# Proteome of the outer nuclear layer of the mouse retina in control mice (1 to 528 of 3169)

The outer nuclear layer holds the cell bodies and nuclei of rod and cone photoreceptors. It was separated from the other retinal layers of 2.5-month-old control mice by a layer-separation method and analysed by label-free mass spectrometry. These animals are the controls for a rod-specific Vhl knockout model.

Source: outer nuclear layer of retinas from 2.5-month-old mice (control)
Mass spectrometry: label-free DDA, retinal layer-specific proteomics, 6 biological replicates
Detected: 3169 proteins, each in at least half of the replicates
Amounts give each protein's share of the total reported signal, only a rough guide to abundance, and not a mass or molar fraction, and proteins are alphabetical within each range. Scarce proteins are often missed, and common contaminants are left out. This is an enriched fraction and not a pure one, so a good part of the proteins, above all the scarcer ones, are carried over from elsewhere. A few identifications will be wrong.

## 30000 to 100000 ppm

| gene | annotated in |
| --- | --- |
| Eno1 | cytoplasm and cell membrane |
| Gapdh | cytoplasm and cytosol |
| Pkm | cytoplasm and nucleus |
| Sag | cell projection and cilium |

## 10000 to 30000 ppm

| gene | annotated in |
| --- | --- |
| Aldoa | cytoplasm and myofibril |
| Glul | cytoplasm and cytosol |
| H2bc18 | nucleus and chromosome |
| H4c1 | nucleus and chromosome |
| Hnrnpa2b1 | nucleus and nucleoplasm |
| Ldha | cytoplasm |
| Lmnb1 | nucleus |
| Pgk1 | cytoplasm and cytosol |

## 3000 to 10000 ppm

| symbol | annotated in |
| --- | --- |
| Anp32e | cytoplasm and nucleus |
| Atp1a3 | cell membrane |
| Atp5f1a | mitochondrion and cell membrane |
| Atp5f1b | mitochondrion |
| Ca2 | cytoplasm and cell membrane |
| Ckb | cytoplasm and cytosol |
| Cltc | cytoplasmic vesicle membrane and membrane |
| Cse1l | cytoplasm and nucleus |
| Dpysl3 | cytoplasm and cell projection |
| Dync1h1 | cytoplasm and cytoskeleton |
| Epb41l2 | cytoplasm and cytoskeleton |
| Got1 | cytoplasm |
| Gpi | cytoplasm and secreted |
| H1-0 | nucleus and chromosome |
| H1-2 | nucleus and chromosome |
| H1-4 | nucleus and chromosome |
| H1-5 | nucleus and chromosome |
| H2ac25 | nucleus and chromosome |
| Hmgb1 | nucleus and cytoplasm |
| Hmgb2 | nucleus and chromosome |
| Hnrnpa3 | nucleus |
| Hnrnpk | cytoplasm and nucleus |
| Hnrnpm | nucleus |
| Hnrnpu | nucleus and chromosome |
| Hsp90aa1 | nucleus and cytoplasm |
| Hspa8 | cytoplasm and melanosome |
| Map1b | cytoplasm and cytoskeleton |
| Mdh1 | cytoplasm and cytosol |
| Ncam1 | cell membrane |
| Ncl | nucleus and nucleolus |
| Pgam1 |  |
| Ppia | cytoplasm and secreted |
| Rcvrn | photoreceptor inner segment and cell projection |
| Rlbp1 | cytoplasm |
| Rps27a | cytoplasm and nucleus |
| Stxbp1 | cytoplasm and cytosol |
| Tkt |  |
| Tpi1 | cytoplasm |
| Tubb5 | cytoplasm and cytoskeleton |
| Uba1 | cytoplasm and mitochondrion |

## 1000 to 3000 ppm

| gene | annotated in |
| --- | --- |
| Acly | cytoplasm and cytosol |
| Aco2 | mitochondrion |
| Acta1 | cytoplasm and cytoskeleton |
| Ahcy | cytoplasm and melanosome |
| Aldoc |  |
| Alg2 | endoplasmic reticulum |
| Anp32a | nucleus and cytoplasm |
| Atp1a1 | cell membrane and basolateral cell membrane |
| Atp1b2 | cell membrane |
| Atp6v1a | cytoplasm and cytosol |
| Atp6v1b2 | apical cell membrane and melanosome |
| Bsg | cell membrane and photoreceptor inner segment |
| Cadm1 | cell membrane and synaptic cell membrane |
| Cadm2 | cell membrane and synapse |
| Calr | endoplasmic reticulum and cytoplasm |
| Canx | endoplasmic reticulum and mitochondrion |
| Cct3 | cytoplasm |
| Cct5 | cytoplasm and cytoskeleton |
| Cct8 | cytoplasm and cytoskeleton |
| Ddx1 | nucleus and cytoplasm |
| Ddx5 | nucleus and nucleolus |
| Dek | nucleus |
| Dhx9 | nucleus and nucleoplasm |
| Dpysl2 | cytoplasm and cytosol |
| Eef1a1 | cytoplasm and nucleus |
| Eno2 | cytoplasm and cell membrane |
| Epb41 | nucleus and cytoplasm |
| Fam169a | nucleus |
| Fus | nucleus |
| Glo1 |  |
| Gnat1 | cell projection and cilium |
| Gnb1 |  |
| Got2 | mitochondrion and cell membrane |
| H1-1 | nucleus and chromosome |
| H2az2 | nucleus and chromosome |
| Hdgf | nucleus and cytoplasm |
| Hmga1 | nucleus and chromosome |
| Hnrnpa0 | nucleus |
| Hnrnpa1 | nucleus and cytoplasm |
| Hnrnpab | nucleus and cytoplasm |
| Hnrnpc | nucleus |
| Hnrnpd | nucleus and cytoplasm |
| Hnrnpf | nucleus and nucleoplasm |
| Hnrnpl | nucleus and nucleoplasm |
| Hp1bp3 | nucleus and chromosome |
| Hsp90b1 | endoplasmic reticulum and sarcoplasmic reticulum lumen |
| Hspa1a | cytoplasm and nucleus |
| Hspa4l | cytoplasm and nucleus |
| Hspa5 | endoplasmic reticulum and melanosome |
| Impdh1 | cytoplasm and nucleus |
| Ldhb | cytoplasm and mitochondrion |
| Lmnb2 | nucleus |
| Macroh2a1 | nucleus and chromosome |
| Map2 | cytoplasm and cytoskeleton |
| Map4 | cytoplasm and cytoskeleton |
| Marcks | cell membrane and cytoplasm |
| Matr3 | nucleus |
| Mdh2 | mitochondrion |
| Mecp2 | nucleus |
| Myef2 | nucleus |
| Nono | nucleus and nucleolus |
| Npm1 | nucleus and nucleolus |
| Nsf | cytoplasm |
| Nup85 | nucleus and nuclear pore complex |
| Park7 | cell membrane and cytoplasm |
| Pdc | cytoplasm and cytosol |
| Pdia3 | endoplasmic reticulum and melanosome |
| Pebp1 | cytoplasm |
| Pfkl | cytoplasm |
| Pfkp | cytoplasm |
| Ppa1 | cytoplasm |
| Prdx1 | cytoplasm |
| Prdx2 | cytoplasm |
| Prkcsh | endoplasmic reticulum |
| Prpf8 | nucleus |
| Prph2 | membrane and cell projection |
| Psip1 | nucleus |
| Ran | nucleus and cytoplasm |
| Rbp3 | secreted and extracellular space |
| Rdh12 |  |
| Rer1 | Golgi |
| Rmdn3 | mitochondrion and cytoplasm |
| Rps3a | cytoplasm and nucleus |
| Rps4x | cytoplasm and nucleus |
| Rs1 | secreted and cell membrane |
| Sbds | cytoplasm and nucleus |
| Sf3b3 | nucleus |
| Sfpq | nucleus and cytoplasm |
| Snrnp200 | nucleus |
| Sod1 | cytoplasm and nucleus |
| Sptan1 | cytoplasm and cytoskeleton |
| Sptbn1 | cytoplasm and cytoskeleton |
| Srsf1 | cytoplasm and nucleus |
| Ssb | nucleus |
| Stx3 | membrane and photoreceptor inner segment |
| Taldo1 | nucleus and cytoplasm |
| Top2b | nucleus and nucleolus |
| Tulp1 | cytoplasm and cell membrane |
| Vcp | cytoplasm and cytosol |
| Vim | cytoplasm and cytoskeleton |
| Ywhae | nucleus and cytoplasm |

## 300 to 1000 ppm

| gene | annotated in |
| --- | --- |
| Aars1 | cytoplasm and nucleus |
| Abca4 | membrane and endoplasmic reticulum |
| Abca8a | cell membrane and basolateral cell membrane |
| Abcf1 | cytoplasm and nucleus |
| Acad8 | mitochondrion |
| Acin1 | nucleus and nucleoplasm |
| Acsl6 | mitochondrion and peroxisome |
| Actn4 | nucleus and cytoplasm |
| Adh5 | cytoplasm |
| Aftph | cytoplasm and perinuclear region |
| Agpat3 | endoplasmic reticulum and nucleus |
| Alb | secreted |
| Alyref | nucleus and cytoplasm |
| Anxa5 |  |
| Ap1b1 | cytoplasmic vesicle and clathrin-coated vesicle membrane |
| Ap2a2 | cell membrane and membrane |
| Ap2m1 | cell membrane and membrane |
| Apex1 | nucleus and nucleolus |
| Api5 | nucleus and cytoplasm |
| Arl3 | Golgi and cytoplasm |
| Arpin | cell projection and lamellipodium |
| Asrgl1 | cytoplasm |
| Atp1b3 | apical cell membrane and basolateral cell membrane |
| Atp2a2 | endoplasmic reticulum and sarcoplasmic reticulum membrane |
| Atp2b1 | cell membrane and basolateral cell membrane |
| Atp5f1c | mitochondrion |
| Blvra | cytoplasm and cytosol |
| Bub3 | nucleus and chromosome |
| C2cd2l | endoplasmic reticulum and cell membrane |
| Ca14 | membrane |
| Camk2d | cell membrane and sarcolemma |
| Cand1 | cytoplasm and nucleus |
| Cbx1 | nucleus |
| Cbx3 | nucleus |
| Ccar1 | cytoplasm and perinuclear region |
| Ccar2 | nucleus and cytoplasm |
| Cct2 | cytoplasm |
| Cct4 | cytoplasm and melanosome |
| Cct6a | cytoplasm |
| Cct7 | cytoplasm |
| Cfl1 | nucleus and cytoplasm |
| Chd4 | nucleus and cytoplasm |
| Cirbp | nucleus and nucleoplasm |
| Copa | cytoplasm and Golgi |
| Copg1 | cytoplasm and cytosol |
| Cp | secreted |
| Cpsf3 | nucleus |
| Crocc | cytoplasm and cytoskeleton |
| Crym | cytoplasm |
| Cs | mitochondrion |
| Csnk2a1 | nucleus |
| Ctnna1 | cytoplasm and cytoskeleton |
| Ctsd | lysosome and melanosome |
| Cul3 | nucleus and Golgi |
| Ddah1 |  |
| Ddah2 | cytoplasm and mitochondrion |
| Ddb1 | cytoplasm and nucleus |
| Ddt | cytoplasm |
| Ddx17 | nucleus and nucleolus |
| Ddx21 | nucleus and nucleolus |
| Ddx39b | nucleus and cytoplasm |
| Dhx15 | nucleus and nucleolus |
| Dld | mitochondrion and nucleus |
| Dnajc5 | cytoplasm and cytosol |
| Dnajc8 | nucleus |
| Dpysl4 | cytoplasm |
| Eef1g |  |
| Eef2 | cytoplasm and nucleus |
| Eftud2 | nucleus |
| Eif2s3x | cytoplasm and cytosol |
| Eif4a3 | nucleus and cytoplasm |
| Eif4b |  |
| Eif5a | cytoplasm and nucleus |
| Elavl1 | cytoplasm and nucleus |
| Eprs1 | cytoplasm and cytosol |
| Ewsr1 | nucleus and cytoplasm |
| Faim | cytoplasm |
| Farsb | cytoplasm |
| Fasn | cytoplasm and melanosome |
| Fbl | nucleus and nucleolus |
| Fkbp4 | cytoplasm and cytosol |
| Fscn1 | cytoplasm and cytosol |
| Fyco1 | cytoplasmic vesicle and autophagosome |
| G6pdx | cytoplasm and cytosol |
| Ganab | endoplasmic reticulum and Golgi |
| Gdi1 | cytoplasm and Golgi |
| Gdi2 | cytoplasm and membrane |
| Glod4 | mitochondrion |
| Glud1 | mitochondrion and endoplasmic reticulum |
| Gnao1 | cell membrane and membrane |
| Gpm6a | cell membrane and cell projection |
| Gpx4 | mitochondrion and cytoplasm |
| Grk1 | membrane and cell projection |
| Gspt1 |  |
| Gstp1 | cytoplasm and mitochondrion |
| Guk1 | photoreceptor inner segment and cytoplasm |
| H2bu2 | nucleus and chromosome |
| Hacd3 | endoplasmic reticulum |
| Hba |  |
| Hdgfl3 | nucleus |
| Hk1 | mitochondrion and cytoplasm |
| Hk2 | mitochondrion and cytoplasm |
| Hmgb3 | nucleus and chromosome |
| Hmgn1 | nucleus and cytoplasm |
| Hmgn2 | nucleus and cytoplasm |
| Hmgn5 | nucleus |
| Hnrnpdl | nucleus and cytoplasm |
| Hnrnph1 | nucleus and nucleoplasm |
| Hnrnpul2 | nucleus |
| Hprt1 | cytoplasm |
| Hsp90ab1 | cytoplasm and melanosome |
| Hspa4 | cytoplasm |
| Hspa9 | mitochondrion and nucleus |
| Hspd1 | mitochondrion |
| Htatsf1 | nucleus and chromosome |
| Idh1 | cytoplasm and cytosol |
| Idh3a | mitochondrion |
| Ilf2 | nucleus and nucleolus |
| Ilf3 | nucleus and nucleolus |
| Immt | mitochondrion |
| Impa1 | cytoplasm |
| Impdh2 | cytoplasm and nucleus |
| Impg2 | photoreceptor outer segment membrane and photoreceptor inner segment membrane |
| Khdrbs1 | nucleus and cytoplasm |
| Khsrp | nucleus and cytoplasm |
| Kif1b | cytoplasm and cytoskeleton |
| Kif5b | cytoplasm and cytoskeleton |
| Ktn1 | endoplasmic reticulum |
| Kyat1 | cytoplasm and cytosol |
| Lamp1 | lysosome and endosome membrane |
| Lgalsl |  |
| Lta4h | cytoplasm |
| Luc7l2 | nucleus and nucleoplasm |
| Lyar | nucleus and nucleolus |
| Macf1 | cytoplasm and cytoskeleton |
| Macroh2a2 | nucleus and chromosome |
| Mapre3 | cytoplasm and cytoskeleton |
| Me1 | cytoplasm |
| Mgarp | mitochondrion |
| Msi1 | cytoplasm and nucleus |
| Myo6 | Golgi and nucleus |
| Nabp2 | nucleus |
| Ndrg2 | cytoplasm and perinuclear region |
| Ndufa12 | mitochondrion |
| Ndufs1 | mitochondrion |
| Nelfcd | nucleus |
| Nherf1 | cytoplasm and apical cell membrane |
| Nop56 | nucleus and nucleolus |
| Nop58 | nucleus and nucleolus |
| Npepps | cytoplasm and cytosol |
| Osbpl1a | late endosome |
| P4hb | endoplasmic reticulum and melanosome |
| Pa2g4 | cytoplasm and nucleus |
| Pabpc1 | cytoplasm and stress granule |
| Pacsin1 | cytoplasm and cell projection |
| Pacsin2 | cytoplasm and cytoskeleton |
| Pcbp1 | nucleus and cytoplasm |
| Pcbp2 | nucleus and cytoplasm |
| Pcm1 | cytoplasm and cytoskeleton |
| Pde6a | cell membrane and cell projection |
| Pdia4 | endoplasmic reticulum and melanosome |
| Pfas | cytoplasm |
| Pfn1 | cytoplasm and cytoskeleton |
| Pgd | cytoplasm |
| Pgm1 | cytoplasm |
| Phpt1 | cytoplasm |
| Pitpnm1 | cytoplasm and Golgi |
| Plekha7 | cell junction and adherens junction |
| Pnn | nucleus and cell junction |
| Ppa2 | mitochondrion |
| Ppib | endoplasmic reticulum and melanosome |
| Ppm1h | nucleus and cytoplasm |
| Ppp2r1a | cytoplasm and nucleus |
| Prdx6 | cytoplasm and lysosome |
| Prep | cytoplasm |
| Prkar2a | cytoplasm and cell membrane |
| Prpf19 | nucleus and nucleoplasm |
| Psat1 |  |
| Psma1 | cytoplasm and nucleus |
| Psma3 | cytoplasm and nucleus |
| Psma6 | cytoplasm and nucleus |
| Pspc1 | nucleus and nucleolus |
| Ptbp2 | nucleus |
| Ptma | nucleus |
| Ptms |  |
| Pura | nucleus |
| Purb | nucleus |
| Pygb |  |
| Pygm |  |
| Rab11b | recycling endosome membrane and cytoplasmic vesicle |
| Rab1a | Golgi and endoplasmic reticulum |
| Rack1 | cell membrane and cytoplasm |
| Raly | nucleus |
| Rangap1 | cytoplasm and nucleus |
| Rbm14 | nucleus and nucleolus |
| Rbm39 | nucleus |
| Rbm8a | nucleus and cytoplasm |
| Rho | membrane and cell projection |
| Rpl23a | cytoplasm and nucleus |
| Rpl26 | cytoplasm |
| Rpl27 | cytoplasm and cytosol |
| Rpl3 | nucleus and nucleolus |
| Rpl6 | cytoplasm and cytosol |
| Rpl8 | cytoplasm |
| Rplp0 | nucleus and cytoplasm |
| Rplp2 |  |
| Rpn1 | endoplasmic reticulum |
| Rps18 | cytoplasm |
| Rps3 | cytoplasm and nucleus |
| Rps6 | cytoplasm and nucleus |
| Rps9 | cytoplasm and nucleus |
| Rpsa | cell membrane and cytoplasm |
| Rrp8 | nucleus and nucleolus |
| Rtcb | nucleus and cytoplasm |
| Rtn4 | endoplasmic reticulum and cell membrane |
| Ruvbl1 | nucleus and nucleoplasm |
| Ruvbl2 | nucleus and nucleoplasm |
| Sae1 | nucleus |
| Sarnp | nucleus |
| Sdha | mitochondrion |
| Sel1l | endoplasmic reticulum |
| Serbp1 | cytoplasm and nucleus |
| Set | cytoplasm and cytosol |
| Sf3b1 | nucleus |
| Slc16a1 | cell membrane and basolateral cell membrane |
| Slc1a3 | cell membrane |
| Slc25a3 | mitochondrion |
| Slc25a4 | mitochondrion and membrane |
| Slc25a5 | mitochondrion and membrane |
| Slc2a1 | cell membrane and photoreceptor inner segment |
| Slc3a2 | apical cell membrane and cell membrane |
| Slc6a11 | cell membrane |
| Smarca5 | nucleus and chromosome |
| Smc1a | nucleus and chromosome |
| Smc3 | nucleus and chromosome |
| Snap25 | cytoplasm and perinuclear region |
| Snrnp70 | nucleus and nucleoplasm |
| Snrpd1 | cytoplasm and cytosol |
| Sod2 | mitochondrion |
| Srrt | nucleus and nucleoplasm |
| Srsf2 | nucleus and nucleoplasm |
| Srsf3 | nucleus and cytoplasm |
| Srsf4 | nucleus |
| Srsf6 | nucleus |
| Srsf7 | nucleus and cytoplasm |
| St13 | cytoplasm |
| Stip1 | cytoplasm and nucleus |
| Sub1 | nucleus |
| Sucla2 | mitochondrion |
| Syncrip | nucleus and nucleoplasm |
| Syt1 | cytoplasmic vesicle and secretory vesicle membrane |
| Tardbp | nucleus and cytoplasm |
| Tars1 | cytoplasm |
| Tcea1 | nucleus |
| Tcp1 | cytoplasm and cytosol |
| Thrap3 | nucleus and nucleoplasm |
| Thumpd1 |  |
| Timm44 | mitochondrion |
| Tjp1 | cell membrane and cell junction |
| Tma7 |  |
| Tmed10 | endoplasmic reticulum and Golgi |
| Top1 | nucleus and nucleolus |
| Tpr | nucleus and nuclear pore complex |
| Tra2b | nucleus |
| Trappc12 | endoplasmic reticulum and nucleus |
| Trim28 | nucleus |
| Trim3 | cytoplasm and early endosome |
| Tuba4a | cytoplasm and cytoskeleton |
| Tubb3 | cytoplasm and cytoskeleton |
| Tubb4a | cytoplasm and cytoskeleton |
| U2af2 | nucleus |
| Uba2 | cytoplasm and nucleus |
| Unc119 | cytoplasm and cytoskeleton |
| Uqcrc1 | mitochondrion |
| Uqcrc2 | mitochondrion |
| Usp7 | nucleus and cytoplasm |
| Vapa | endoplasmic reticulum and cell membrane |
| Vdac1 | mitochondrion and cell membrane |
| Vdac2 | mitochondrion and membrane |
| Wdr1 | cytoplasm and cytoskeleton |
| Ywhaz | cytoplasm and melanosome |

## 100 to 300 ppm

| gene name | annotated in |
| --- | --- |
| Actl6a | nucleus |
| Add1 | cytoplasm and cytoskeleton |
| Anp32b | nucleus |
| Arcn1 | cytoplasm and Golgi |
| Baz1b | nucleus |
| Bbs1 | cell projection and cilium membrane |
| Blmh | cytoplasm and cytoplasmic granule |
| Calu | endoplasmic reticulum and Golgi |
| Casz1 | nucleus |
| Cdc5l | nucleus and cytoplasm |
| Cndp2 | cytoplasm |
| Copb2 | cytoplasm and cytosol |
| Cops2 | cytoplasm and nucleus |
| Cotl1 | cytoplasm and cytoskeleton |
| Crk | cytoplasm and cell membrane |
| Cul5 | nucleus |
| Dcps | cytoplasm and nucleus |
| Dctn1 | cytoplasm and cytoskeleton |
| Ddx42 | cytoplasm and nucleus |
| Ddx6 | cytoplasm and p-body |
| Dnpep | cytoplasm |
| Dstn |  |
| Dync1i2 | cytoplasm and cytoskeleton |
| Dync1li1 | cytoplasm and chromosome |
| Erlin2 | endoplasmic reticulum |
| Esd | cytoplasm and cytoplasmic vesicle |
| Fkbp3 | nucleus |
| Gars1 | cytoplasm and mitochondrion |
| Gbe1 |  |
| Gls | mitochondrion and cytoplasm |
| Glyr1 | nucleus and chromosome |
| Gnaz | membrane |
| Gsr | mitochondrion and cytoplasm |
| Gtf2i | cytoplasm and nucleus |
| Hbb-b1 |  |
| Hcfc1 | nucleus and cytoplasm |
| Hdlbp | cytoplasm and nucleus |
| Kpnb1 | cytoplasm and nucleus |
| Mpp2 | cell projection and dendrite |
| Msi2 | cytoplasm |
| Mta2 | nucleus |
| Mybbp1a | nucleus and nucleolus |
| Myh10 | cell projection and lamellipodium |
| Myh14 |  |
| Ndufv1 | mitochondrion |
| Nomo1 | endoplasmic reticulum |
| Nt5e | cell membrane |
| Pfn2 | cytoplasm and cytoskeleton |
| Pold1 | nucleus |
| Ppid | cytoplasm and nucleus |
| Prkaca | cytoplasm and cell membrane |
| Prmt1 | nucleus and nucleoplasm |
| Prps1 |  |
| Prxl2a | cytoplasm and secreted |
| Psmb1 | cytoplasm and nucleus |
| Psmb5 | cytoplasm and nucleus |
| Psmd2 |  |
| Ptges3 | cytoplasm |
| Ranbp3 | cytoplasm and nucleus |
| Rbbp4 | nucleus and chromosome |
| Rgs9 | membrane |
| Rida | cytoplasm and nucleus |
| Rpl10 | cytoplasm |
| Rpl13 | cytoplasm |
| Rpl17 | cytoplasm |
| Rpl18a | cytoplasm |
| Rpl24 | cytoplasm |
| Rpl31 | cytoplasm |
| Rpl7a | cytoplasm |
| Rps11 | cytoplasm and nucleus |
| Rps14 | cytoplasm and nucleus |
| Rps15a | cytoplasm and nucleus |
| Rps17 | cytoplasm and nucleus |
| Rps8 | cytoplasm and membrane |
| Rsl1d1 | nucleus and nucleolus |
| Safb | nucleus |
| Selenbp1 | nucleus and cytoplasm |
| Sf3a1 | nucleus |
| Sf3b6 | nucleus |
| Slc25a12 | mitochondrion |
| Slc25a22 | mitochondrion |
| Slc38a3 | cell membrane and basolateral cell membrane |
| Smarcc2 | nucleus |
| Smu1 | cytoplasm and nucleus |
| Snd1 | cytoplasm and nucleus |
| Snw1 | nucleus |
| Srsf10 | nucleus |
| Supt5h | nucleus |
| Synj1 | cytoplasm and perinuclear region |
| Syp | cytoplasmic vesicle and secretory vesicle |
| Tcerg1 | nucleus |
| Txnrd1 | cytoplasm |
| Yars1 | cytoplasm and nucleus |
| Ybx3 | cytoplasm and nucleus |

Rod arrestin (Sag) and recoverin sit high alongside glycolytic enzymes, histones and HMG chromatin proteins, as expected for a layer packed with photoreceptor nuclei. Glutamine synthetase, carbonic anhydrase 2 and retinaldehyde-binding protein 1 come from Müller glia, whose processes run through this layer.